Title: mtcA1, Beta-carbonic anhydrase 1, Mycobacterium tuberculosis

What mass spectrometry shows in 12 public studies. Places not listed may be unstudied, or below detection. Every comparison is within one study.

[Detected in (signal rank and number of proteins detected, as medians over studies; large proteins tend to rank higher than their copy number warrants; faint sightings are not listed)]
cultured cells: rank 280 of 2000 (11 studies, middle half 250 to 420)

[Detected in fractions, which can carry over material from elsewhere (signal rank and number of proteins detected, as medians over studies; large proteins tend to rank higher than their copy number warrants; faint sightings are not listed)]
cultured cells, culture medium: rank 150 of 760 (2 studies, 89 to 210)

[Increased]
acid stress pH 4.5 vs pH 6.5 [cell lysate of Mycobacterium tuberculosis clinical isolate S169 cultures]: 1.6x (n=3)
acid stress pH 4.5 vs pH 6.5 [culture filtrate of Mycobacterium tuberculosis clinical isolate S169 cultures]: 2.3x (n=3)

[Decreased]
zinc-limited vs zinc-replete medium [Mycobacterium tuberculosis H37Rv cultures in Sauton's medium]: quantified only in Zn replete (n=3)
corramycin (0.125x MIC, 5 d) vs DMSO [Mycobacterium tuberculosis H37Ra cells grown in 7H9 medium with OADC]: 2.6x (n=4)
streptomycin and telaprevir vs streptomycin alone [culture supernatant of Mycobacterium tuberculosis]: 1.6x (n=3)